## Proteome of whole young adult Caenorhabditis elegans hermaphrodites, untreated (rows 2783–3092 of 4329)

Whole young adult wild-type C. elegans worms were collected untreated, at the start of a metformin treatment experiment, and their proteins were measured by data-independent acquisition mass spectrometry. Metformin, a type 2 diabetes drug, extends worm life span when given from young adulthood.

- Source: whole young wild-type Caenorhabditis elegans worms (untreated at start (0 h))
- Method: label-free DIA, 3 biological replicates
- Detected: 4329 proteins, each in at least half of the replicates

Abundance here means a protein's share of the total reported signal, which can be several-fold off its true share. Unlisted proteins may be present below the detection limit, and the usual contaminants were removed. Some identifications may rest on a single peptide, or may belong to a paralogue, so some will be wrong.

rank,gene name,accession,protein,share (ppm),detected in
2783,amt-4,Q17663,Ammonium transporter,26,3/3
2784,CELE_Y53C12A.3,O18212,Protein YIPF,26,3/3
2785,pnc-1,A7WK39,nicotinamidase,26,3/3
2786,cogc-8,O44502,Conserved oligomeric Golgi complex subunit 8,26,3/3
2787,rpoa-2,Q27493,DNA-directed RNA polymerase I subunit RPA2 homolog,26,3/3
2788,CELE_T23B3.2,P91491,Plasma membrane proteolipid 3,26,3/3
2789,CELE_T05A7.1,Q22207,Uncharacterized protein,26,3/3
2790,CELE_Y49E10.29,A3FPL3,Prion-like-(Q/N-rich)-domain-bearing protein,26,3/3
2791,cfim-2,C1P629,RRM domain-containing protein,26,3/3
2792,dhod-1,O01815,"Dihydroorotate dehydrogenase (quinone), mitochondrial",26,3/3
2793,CELE_F02E9.1,O01314,Vacuolar ATPase assembly protein VMA22,26,3/3
2794,nbet-1,G5EEU1,BET1 homolog,26,3/3
2795,B0207.6,O01426,GPN-loop GTPase 2,26,3/3
2796,pdxk-1,O01824,Putative pyridoxal kinase,26,3/3
2797,unc-59,Q9U334,Septin,26,3/3
2798,CELE_F48A11.4,O17369,F-box associated domain-containing protein,26,3/3
2799,spr-5,Q9XWP6,Lysine-specific histone demethylase 1,26,3/3
2800,lelo-1,Q22757,GSKIP domain-containing protein,26,3/3
2801,CELE_H34I24.2,O76672,CUB domain-containing protein,26,3/3
2802,CELE_T26C5.3,A5Z2S7,Acetyl-coenzyme A transporter 1,26,3/3
2803,R144.12,Q629J5,Uncharacterized protein R144.12,26,3/3
2804,ZK1320.3,Q09365,Uncharacterized protein ZK1320.3,26,3/3
2805,CELE_T28D6.7,O18155,START domain-containing protein 10,26,3/3
2806,isy-1,Q20716,Protein isy-1,26,3/3
2807,exo-3,G5EBR7,exodeoxyribonuclease III,26,3/3
2808,coq-6,O01884,"Ubiquinone biosynthesis monooxygenase COQ6, mitochondrial",26,3/3
2809,lys-2,O62416,Lysozyme-like protein 2,25,3/3
2810,pcp-5,P34676,Prolyl carboxy peptidase like protein 5,25,3/3
2811,CELE_F30F8.9,Q8I4K3,Letm1 RBD domain-containing protein,25,3/3
2812,F55F8.3,P91341,Periodic tryptophan protein 2 homolog,25,3/3
2813,usp-48,G5ECC7,Ubiquitin carboxyl-terminal hydrolase usp-48,25,3/3
2814,ctg-1,O17907,Protein ctg-1,25,3/3
2815,CELE_Y47G6A.9,Q9N3T3,DNA-directed RNA polymerase III subunit,25,3/3
2816,far-8,Q21152,Fatty Acid/Retinol binding protein,25,3/3
2817,gna-1,Q17427,Glucosamine 6-phosphate N-acetyltransferase,25,3/3
2818,rpb-9,Q965S0,DNA-directed RNA polymerase II subunit rpb-9,25,3/3
2819,mrpl-22,Q9XX18,Large ribosomal subunit protein uL22m,25,3/3
2820,CELE_H14E04.2,H2L0A4,Winged helix-turn-helix domain-containing protein,25,3/3
2821,CELE_Y45F10B.13,G5EDA8,Chitin-binding type-2 domain-containing protein,25,3/3
2822,acox-1.5,P34355,Probable acyl-coenzyme A oxidase acox-1.5,25,3/3
2823,col-49,O44989,Cuticle collagen 49,25,3/3
2824,homt-1,Q9N4D9,Alpha N-terminal protein methyltransferase 1,25,3/3
2825,spl-3,Q966E7,sphinganine-1-phosphate aldolase,25,3/3
2826,ppfr-1,G5ECH5,Serine/threonine-protein phosphatase 4 regulatory subunit 1,25,3/3
2827,ula-1,Q18217,NEDD8-activating enzyme E1 regulatory subunit,25,3/3
2828,acsd-1,Q8T8B9,2-amino-3-carboxymuconate-6-semialdehyde decarboxylase,25,3/3
2829,leo-1,Q17431,RNA polymerase-associated protein LEO1,25,3/3
2830,rbd-1,Q9XU67,RRM domain-containing protein,25,3/3
2831,mrpl-47,Q2L6V1,Large ribosomal subunit protein uL29m,25,3/3
2832,dhfr-1,Q93341,Putative dihydrofolate reductase,25,3/3
2833,acds-10,O01590,Acyl-CoA dehydrogenase family member 11,25,3/3
2834,3E324,G5EEZ4,WD repeat-containing protein 55,25,3/3
2835,C33A12.3,Q18357,UPF0462 protein C4orf33 homolog,25,3/3
2836,tag-131,Q9XXA7,Neuferricin homolog,25,3/3
2837,ctns-1,Q09500,Cystinosin homolog,25,3/3
2838,K02C4.3,Q09931,Probable ubiquitin carboxyl-terminal hydrolase K02C4.3,25,3/3
2839,smk-1,H2KYN6,Serine/threonine-protein phosphatase 4 regulatory subunit 3-like central domain-containing protein,25,3/3
2840,nmrk-1,P91500,Molybdopterin synthase catalytic subunit,25,3/3
2841,tag-123,O17388,Transmembrane 9 superfamily member,25,3/3
2842,nspg-14,Q95Y29,DUF19 domain-containing protein,25,3/3
2843,ttr-30,Q22341,TransThyretin-Related family domain,25,3/3
2844,CELE_Y82E9BR.16,Q9BKR9,Major facilitator superfamily (MFS) profile domain-containing protein,25,3/3
2845,henn-1,P34283,Small RNA 2'-O-methyltransferase,25,3/3
2846,clh-1,G5EDQ0,CBS domain-containing protein,25,3/3
2847,dsbn-1,Q9XWQ1,Dysbindin protein homolog,25,3/3
2848,ajm-1,A0A1C3NSL9,Apical junction molecule ajm-1,25,3/3
2849,clec-186,O02343,C-type lectin domain-containing protein,25,3/3
2850,CELE_R74.8,O45722,RING-type domain-containing protein,25,3/3
2851,gsa-1,Q7KPV0,Guanine nucleotide-binding protein G(s) subunit alpha,25,3/3
2852,CELE_Y39A3CL.4,G4SRU7,TLDc domain-containing protein,25,3/3
2853,rba-1,P90917,Probable histone-binding protein rba-1,25,3/3
2854,ctnb-1,P91401,Beta-catenin-like protein 1 N-terminal domain-containing protein,25,3/3
2855,CELE_Y105C5A.8,Q2HQL2,DUF19 domain-containing protein,25,3/3
2856,mrpl-34,O02220,Large ribosomal subunit protein mL43,25,3/3
2857,tsp-8,Q19983,Tetraspanin,25,3/3
2858,kola-2,Q21850,EGF-like domain-containing protein,25,3/3
2859,syp-1,G5EGS8,Synaptonemal complex protein SYP-1,25,3/3
2860,C30F12.5,H2KZ48,AbLIM_anchor domain-containing protein,25,3/3
2861,sahd-1,Q09374,Deoxynucleoside triphosphate triphosphohydrolase sahd-1,25,3/3
2862,mter-4,Q7YTL5,Mitochondrial transcription termination factor family protein,25,3/3
2863,cerk-1,Q9TZI1,Ceramide kinase 1,25,3/3
2864,mppb-1,Q23295,Mitochondrial-processing peptidase subunit beta,25,3/3
2865,nsun-5,Q9NAA7,26S rRNA (cytosine-C(5))-methyltransferase nsun-5,25,3/3
2866,lim-9,A0A0K3AQM0,Protein espinas,25,3/3
2867,Y45G12B.2,Q9N4Y9,Zinc finger protein-like 1 homolog,24,3/3
2868,selt-1.1,Q9U3N5,Thioredoxin reductase-like selenoprotein T homolog selt-1.1,24,3/3
2869,CELE_K10C3.5,O17944,Elongation factor-like 1,24,3/3
2870,CELE_T24C12.3,Q22721,Carbohydrate kinase PfkB domain-containing protein,24,3/3
2871,CELE_F13H10.8,Q1ZXU7,Small subunit of serine palmitoyltransferase,24,3/3
2872,lin-41,Q9U489,Protein lin-41,24,3/3
2873,bca-2,D3NQA9,Carbonic anhydrase,24,3/3
2874,nft-1,O76463,Nitrilase and fragile histidine triad fusion protein NitFhit,24,3/3
2875,vps-24,Q9GYK4,Charged multivesicular body protein 3,24,3/3
2876,ttc-1,O44951,TPR_REGION domain-containing protein,24,3/3
2877,lotr-1,A5Z2T6,HTH OST-type domain-containing protein,24,3/3
2878,clec-146,B7WNB3,C-type lectin domain-containing protein,24,3/3
2879,snf-3,G5EBN9,Sodium- and chloride-dependent betaine transporter,24,3/3
2880,ppat-1,Q22134,Amidophosphoribosyltransferase,24,3/3
2881,CELE_ZK1127.13,E1B6Q6,Phage tail protein,24,3/3
2882,F40B5.2,Q09320,Putative metallophosphoesterase F40B5.2,24,3/3
2883,mrpl-30,Q9UA63,"39S ribosomal protein L30, mitochondrial",24,3/3
2884,hyl-2,Q7Z139,Ceramide synthase hyl-2,24,3/3
2885,sdz-27,Q93932,SKN-1 Dependent Zygotic transcript,24,3/3
2886,CELE_T09B4.2,O02163,Torsin-1B,24,3/3
2887,pptr-2,A9UJN4,Serine/threonine protein phosphatase 2A regulatory subunit,24,3/3
2888,trm-2a,Q9N5L0,tRNA (uracil(54)-C(5))-methyltransferase,24,3/3
2889,bas-1,H2KYG4,Aromatic-L-amino-acid decarboxylase,24,3/3
2890,clec-41,P90732,Cubilin,24,3/3
2891,clec-147,O62025,C-type lectin domain-containing protein,24,3/3
2892,mpdu-1,Q20157,Mannose-P-dolichol utilization defect 1 protein homolog,24,3/3
2893,gop-3,P46576,SAM50-like protein gop-3,24,3/3
2894,nspg-7.1,O01254,DUF19 domain-containing protein,24,3/3
2895,sluh-7,Q21278,Pre-mRNA-splicing factor SLU7,24,3/3
2896,mix-1,Q09591,Mitotic chromosome and X-chromosome-associated protein mix-1,24,3/3
2897,mask-1,Q21920,Ankyrin repeat and KH domain-containing protein mask-1,24,3/3
2898,vps-37,O44158,VPS37 C-terminal domain-containing protein,24,3/3
2899,hmg-3,O01683,FACT complex subunit ssrp1-B,23,3/3
2900,CELE_T16G1.9,Q9U367,EIF3k,23,3/3
2901,smn-1,G5EC16,Survival motor neuron protein,23,3/3
2902,pmp-1,Q18597,ABC transporter domain-containing protein,23,3/3
2903,mrpl-9,Q95X39,Large ribosomal subunit protein bL9m,23,3/3
2904,exos-2,Q95XD0,Exosome complex component RRP4 homolog,23,3/3
2905,CELE_M01B12.4,H2KZB7,Ensconsin,23,3/3
2906,npp-24,Q09372,Protein npp-24,23,3/3
2907,npp-19,Q09601,Nucleoporin NUP35,23,3/3
2908,tmem-120,O76687,Transmembrane protein 120 homolog,23,3/3
2909,CELE_F54C9.9,Q20760,Protein KRI1 homolog,23,3/3
2910,kgb-1,O44408,GLH-binding kinase 1,23,3/3
2911,aman-2,Q2PJ74,Alpha-mannosidase,23,3/3
2912,fdps-1,O62336,Farnesyl pyrophosphate synthase,23,3/3
2913,CELE_Y48G9A.9,H2KZ95,Protein-tyrosine phosphatase,23,3/3
2914,spe-48,Q8WTK0,UBA domain-containing protein,23,3/3
2915,timm-23,Q9XVQ2,Mitochondrial import inner membrane translocase subunit TIM23,23,3/3
2916,snf-1,O44752,Sodium: Neurotransmitter symporter Family,23,3/3
2917,psd-1,Q10949,"Phosphatidylserine decarboxylase proenzyme, mitochondrial",23,3/3
2918,fkb-4,Q23338,peptidylprolyl isomerase,23,3/3
2919,yif-1,Q20913,Protein YIF1,23,3/3
2920,rig-3,Q18806,Neuronal immunoglobulin domain-containing protein rig-3,23,3/3
2921,CELE_Y54F10AL.1,H2KZK9,GDT1 family protein,23,3/3
2922,dnj-15,Q21324,J domain-containing protein,23,3/3
2923,vps-28,Q9NA26,Vacuolar protein sorting-associated protein 28 homolog,23,3/3
2924,fzo-1,Q23424,Transmembrane GTPase fzo-1,23,3/3
2925,snrp-40.1,Q19211,U5 small nuclear ribonucleoprotein 40 kDa protein,23,3/3
2926,rnp-7,Q09584,U1 small nuclear ribonucleoprotein 70 kDa,23,3/3
2927,ymel-1,P54813,ATP-dependent zinc metalloprotease YME1 homolog,23,3/3
2928,CELE_T10F2.2,Q10050,Mitochondrial ornithine transporter 1,23,3/3
2929,htp-1,Q20305,HORMA domain-containing protein,23,3/3
2930,CELE_K02B7.3,A5Z2W7,Phage protein,23,3/3
2931,tps-2,O45380,"Alpha,alpha-trehalose-phosphate synthase [UDP-forming] 2",23,3/3
2932,gplb-1,A7DT38,Glycoprotein hormone subunit beta domain-containing protein,23,3/3
2933,hsp-16.48,P02513,Heat shock protein Hsp-16.48/Hsp-16.49,23,3/3
2934,CELE_F15B9.10,I2HA81,TPM domain-containing protein,23,3/3
2935,CELE_R08F11.4,O01889,Methyltransferase domain-containing protein,23,3/3
2936,dro-1,O45550,Protein Dr1,23,3/3
2937,mrp-4,G5EFP3,Multidrug resistance-associated protein 1,23,3/3
2938,sto-1,Q19200,Stomatin-1,22,3/3
2939,vps-22,Q18258,Vacuolar-sorting protein SNF8,22,3/3
2940,mpk-1,P39745,Mitogen-activated protein kinase mpk-1,22,3/3
2941,fip-5,Q20276,Fungus-Induced Protein,22,3/3
2942,inx-12,O01634,Innexin-12,22,3/3
2943,wrk-1,H2KZN8,Ig-like domain-containing protein,22,3/3
2944,syf-3,A9D4S6,Pre-mRNA-splicing factor Syf1/CRNKL1-like C-terminal HAT-repeats domain-containing protein,22,3/3
2945,CELE_Y39B6A.3,A5HWB2,"Iron-sulfur cluster assembly 1 homolog, mitochondrial",22,3/3
2946,CELE_T24A6.20,Q965J1,YitH/HolE acetyltransferase (GNAT) domain-containing protein,22,3/3
2947,ndx-7,P91148,Putative nudix hydrolase 7,22,3/3
2948,unc-25,G5EDB7,Glutamate decarboxylase 1,22,3/3
2949,aspm-1,O17666,Calponin-homology (CH) domain-containing protein,22,3/3
2950,mrpl-39,Q4W5T0,"Mitochondrial Ribosomal Protein, Large",22,3/3
2951,mogs-1,Q19426,Mannosyl-oligosaccharide glucosidase,22,3/3
2952,gpx-7,A8WFK6,Glutathione peroxidase,22,3/3
2953,gls-1,Q8I4M5,Germline survival defective-1,22,3/3
2954,lpin-1,Q9XXT5,LNS2/PITP domain-containing protein,22,3/3
2955,T09A5.5,P45965,Uncharacterized protein T09A5.5,22,3/3
2956,tiar-2,Q9U2F5,RRM domain-containing protein,22,3/3
2957,CELE_K11H12.8,P91373,Growth hormone-inducible transmembrane protein,22,3/3
2958,thn-2,Q19876,Pathogenesis-related protein 5-like,22,3/3
2959,C27F2.10,Q95QU0,PCI domain-containing protein 2 homolog,22,3/3
2960,CELE_W10G11.19,O44923,DUF4105 domain-containing protein,22,3/3
2961,rpb-4,O02092,RNA polymerase Rpb4/RPC9 core domain-containing protein,22,3/3
2962,aakg-2,O02168,CBS domain-containing protein,22,3/3
2963,sna-1,O45149,Small Nuclear RNA (snRNA) Associated protein,22,3/3
2964,his-24,P10771,Histone 24,22,3/3
2965,chdh-1,Q18429,Glucose-methanol-choline oxidoreductase N-terminal domain-containing protein,22,3/3
2966,frh-1,Q9TY03,"Frataxin, mitochondrial",22,3/3
2967,CELE_T04G9.4,Q22171,L-aminoadipate-semialdehyde dehydrogenase-phosphopantetheinyl transferase,22,3/3
2968,acl-5,Q1ZXU8,Phospholipid/glycerol acyltransferase domain-containing protein,22,3/3
2969,rskn-1,Q21734,Putative ribosomal protein S6 kinase alpha-1,22,3/3
2970,ccct-1,Q9U2M8,Coiled-coil and C2 domain-containing protein 1-like,22,3/3
2971,sysm-1,Q22714,ShKT domain-containing protein,22,3/3
2972,col-119,Q18799,Nematode cuticle collagen N-terminal domain-containing protein,22,3/3
2973,C18B12.4,Q9XX98,RING-type domain-containing protein,22,3/3
2974,zipt-11,P91354,Zinc transporter ZIP11,22,3/3
2975,trcs-2,Q22047,TRansport of membrane to Cell Surface,22,3/3
2976,unc-45,G5EG62,UNC-45,22,3/3
2977,serr-1,Q93968,Serine racemase,22,3/3
2978,CELE_Y65B4A.8,Q9BL56,Cytidyltransferase-like domain-containing protein,22,3/3
2979,apm-1,O01755,MHD domain-containing protein,22,3/3
2980,C07D10.5,Q17780,PAP-associated domain-containing protein,22,3/3
2981,set-26,Q9U263,Histone-lysine N-methyltransferase set-26,22,3/3
2982,CELE_T01C3.2,Q22056,Transcription and mRNA export factor ENY2,22,3/3
2983,CELE_Y69H2.7,K8F7X9,ATP-dependent DNA helicase,21,3/3
2984,C16C2.4,O17591,BSD domain-containing protein,21,3/3
2985,ethe-1,O17636,Metallo-beta-lactamase domain-containing protein,21,3/3
2986,col-20,P91249,Nematode cuticle collagen N-terminal domain-containing protein,21,3/3
2987,eat-3,Q18965,"Dynamin-like GTPase OPA1, mitochondrial",21,3/3
2988,ufbp-1,P34623,DDRGK domain-containing protein 1,21,3/3
2989,odr-8,Q94218,Ufm1-specific protease,21,3/3
2990,CELE_ZK858.6,B3WFW5,Transmembrane 9 superfamily member,21,3/3
2991,CELE_F21C10.10,Q19660,3-hydroxyacyl-CoA dehydrogenase NAD binding domain-containing protein,21,3/3
2992,CELE_F57C2.4,O45596,Toxin,21,3/3
2993,ppfr-4,Q9N4E9,Serine/threonine-protein phosphatase 4 regulatory subunit ppfr-4,21,3/3
2994,rpb-7,Q9N3C9,DNA-directed RNA polymerase II subunit RPB7,21,3/3
2995,set-27,Q9BL48,protein-histidine N-methyltransferase,21,3/3
2996,flad-1,Q22017,Probable FAD synthase,21,3/3
2997,abhd-3.1,Q9U1Z6,AB hydrolase-1 domain-containing protein,21,3/3
2998,CELE_Y73C8B.3,Q9N4E2,AB hydrolase-1 domain-containing protein,21,3/3
2999,odr-4,Q8I7F8,Odorant response abnormal protein 4,21,3/3
3000,exos-9,Q20128,Exosome complex component RRP45,21,3/3
3001,moc-1,G5EGH2,MoaB/Mog domain-containing protein,21,3/3
3002,CELE_Y75B8A.7,Q9XW58,U3 small nucleolar ribonucleoprotein protein MPP10,21,3/3
3003,skih-2,Q19103,Helicase SKI2W,21,3/3
3004,nrd-1,O01864,CID domain-containing protein,21,3/3
3005,clp-4,Q8IAA9,Calpain clp-4,21,3/3
3006,C05D9.3,Q9GYK2,Uncharacterized integrin beta-like protein C05D9.3,21,3/3
3007,abi-1,Q10929,SH3 domain-containing protein,21,3/3
3008,mec-17,O45100,Alpha-tubulin N-acetyltransferase 1,21,3/3
3009,sfxn-1.5,Q22161,Sidoreflexin,21,3/3
3010,mel-11,G5ECD7,cGMP-dependent protein kinase interacting domain-containing protein,21,3/3
3011,snu-66,O01524,SNU (Yeast Small NUclear ribonucleoprotein associated) homolog,21,3/3
3012,apg-1,Q8WQB3,AP-1 complex subunit gamma,21,3/3
3013,F54C8.1,P34439,Probable 3-hydroxyacyl-CoA dehydrogenase F54C8.1,21,3/3
3014,akt-1,Q17941,Serine/threonine-protein kinase akt-1,21,3/3
3015,set-5,G5EEE4,SET domain-containing protein,21,3/3
3016,tag-281,Q9U3J3,Uncharacterized protein,21,3/3
3017,sco-1,Q17557,Thioredoxin domain-containing protein,21,3/3
3018,CELE_Y58A7A.1,D6RYD3,Copper transport protein,21,3/3
3019,fut-3,G5EFP5,"Alpha-(1,3)-fucosyltransferase fut-3",21,3/3
3020,CELE_Y57A10A.13,Q9NA69,3'-5' exonuclease domain-containing protein,21,3/3
3021,CELE_Y12A6A.1,Q9XXJ4,TPM domain-containing protein,21,3/3
3022,CELE_F22B8.7,O45394,MOSC domain-containing protein,21,3/3
3023,syf-1,P91175,Pre-mRNA-splicing factor SYF1,21,3/3
3024,simr-1,O01477,Protein simr-1,21,3/3
3025,lias-1,Q21452,"Lipoyl synthase, mitochondrial",21,3/3
3026,phip-1,P90861,Sex-regulated protein janus-B,21,3/3
3027,CELE_Y53C10A.6,A5HWA4,Uncharacterized protein,21,3/3
3028,lys-7,O16202,Lysozyme-like protein 7,21,3/3
3029,sec-22,Q94241,Vesicle-trafficking protein SEC22b,21,3/3
3030,ergi-2,G5EEW1,Endoplasmic reticulum-Golgi intermediate compartment protein 2,21,3/3
3031,ric-4,A5PEW5,Synaptosomal-associated protein,21,3/3
3032,map-1,Q965Y1,Methionine aminopeptidase,21,3/3
3033,nit-1,Q23384,CN hydrolase domain-containing protein,21,3/3
3034,C53D6.7,Q18813,Galectin,21,3/3
3035,eif-2bbeta,Q9XWD5,Translation initiation factor eIF2B subunit beta,20,3/3
3036,dct-11,Q23190,"DAF-16/FOXO Controlled, germline Tumor affecting",20,3/3
3037,CELE_T20F5.6,P91482,RING-type domain-containing protein,20,3/3
3038,cest-32,Q95YC4,Carboxylic ester hydrolase,20,3/3
3039,pbrm-1,G5EEY5,Bromo domain-containing protein,20,3/3
3040,lec-11,Q94215,Galectin,20,3/3
3041,CELE_W01G7.4,Q9XVH5,Probable RNA polymerase II nuclear localization protein SLC7A6OS,20,3/3
3042,flp-28,Q7YWT6,FMRF-Like Peptide,20,3/3
3043,set-29,Q9BPP1,SET domain-containing protein,20,3/3
3044,sly-1,A7LPF3,Sec1 family domain-containing protein 1,20,3/3
3045,mrps-16,Q10129,Small ribosomal subunit protein bS16m,20,3/3
3046,CELE_F32D1.7,O16291,Protein lilliputian,20,3/3
3047,cdc-73,Q9N5U5,Cell division cycle protein 73,20,3/3
3048,syp-4,Q9N5K3,Synaptonemal complex protein 4,20,3/3
3049,ntl-4,Q9GYQ9,CCR4-NOT transcription complex subunit 4,20,3/3
3050,hrpa-2,H2L0D0,RRM domain-containing protein,20,3/3
3051,CELE_R03H10.1,Q9GYL7,F-box associated domain-containing protein,20,2/3
3052,pqn-51,O44625,Prion-like-(Q/N-rich)-domain-bearing protein,20,3/3
3053,CELE_Y55F3AM.9,Q9N370,Ubiquitin carboxyl-terminal hydrolase,20,3/3
3054,CELE_F35E12.6,O02358,CUB-like domain-containing protein,20,3/3
3055,CELE_R04F11.3,Q21730,DNA polymerase delta subunit 3,20,3/3
3056,C24G6.8,O76387,Probable peptidyl-tRNA hydrolase 2,20,3/3
3057,par-1,Q9TW45,Serine/threonine-protein kinase par-1,20,3/3
3058,CELE_R08F11.1,O01893,Non-lysosomal glucosylceramidase,20,3/3
3059,mrps-18b,Q22470,"28S ribosomal protein S18-2, mitochondrial",20,3/3
3060,pus-1,Q9XXN0,Pseudouridylate synthase 1 homolog,20,3/3
3061,seld-1,O62461,"Probable selenide, water dikinase",20,3/3
3062,cids-2,A5Z2V0,CID domain-containing protein,20,3/3
3063,laat-1,Q95XZ6,Lysosomal amino acid transporter 1,20,3/3
3064,rpb-3,Q93338,DNA-directed RNA polymerase RpoA/D/Rpb3-type domain-containing protein,20,3/3
3065,mrps-6,O61791,Small ribosomal subunit protein bS6m,20,3/3
3066,CELE_F45E12.5,H2KZ52,60S ribosomal protein L23,20,3/3
3067,F42A8.1,Q09321,Uncharacterized protein F42A8.1,20,3/3
3068,CELE_Y48A6B.7,Q9XXD0,CMP/dCMP-type deaminase domain-containing protein,20,3/3
3069,CELE_T10G3.3,P92020,Abnormal cell migration protein 18-like fibronectin type I domain-containing protein,20,3/3
3070,mics-1,Q22638,Mitochondrial scaffolding protein 1,20,3/3
3071,C56A3.5,Q18877,Leucine-rich repeat-containing protein,20,3/3
3072,golg-4,G5EEK2,,20,3/3
3073,bli-4,P51559,Endoprotease bli-4,20,3/3
3074,F26E4.3,P90850,Uncharacterized peptidase C1-like protein F26E4.3,20,3/3
3075,gop-2,P46577,GPN-loop GTPase 1,20,3/3
3076,skr-12,G5EGD5,Skp1-related protein,20,3/3
3077,rab-6.2,Q22782,Ras-related protein rab-6.2,20,3/3
3078,nstp-5,E5QCI0,UDP-galactose transporter,20,3/3
3079,mutd-1,Q18446,Biogenesis of lysosome-related organelles complex 1 subunit 5,20,3/3
3080,arrd-14,O17983,Arrestin C-terminal-like domain-containing protein,20,3/3
3081,obr-4,O01686,Oxysterol-binding protein,20,3/3
3082,scpl-1,Q8T3G2,CTD small phosphatase-like protein 1,20,3/3
3083,B0303.7,P34258,Uncharacterized protein B0303.7,20,3/3
3084,rha-1,Q22307,ATP-dependent RNA helicase A,20,3/3
3085,hpl-2,G5EDE2,Chromobox protein homolog hpl-2,20,2/3
3086,coq-1,P91093,All trans-polyprenyl-diphosphate synthase PDSS1,20,3/3
3087,mrps-18C,P49404,Large ribosomal subunit protein uL3m,20,3/3
3088,stim-1,G5EF60,Stromal interaction molecule 1,20,3/3
3089,M142.8,Q5WRN3,Protein-lysine N-methyltransferase M142.8,20,3/3
3090,ekl-1,Q19731,Tudor domain-containing protein,20,3/3
3091,mrps-21,Q9GYI2,"Mitochondrial Ribosomal Protein, Small",20,3/3
3092,F44B9.2,P34423,Uncharacterized protein F44B9.2,20,3/3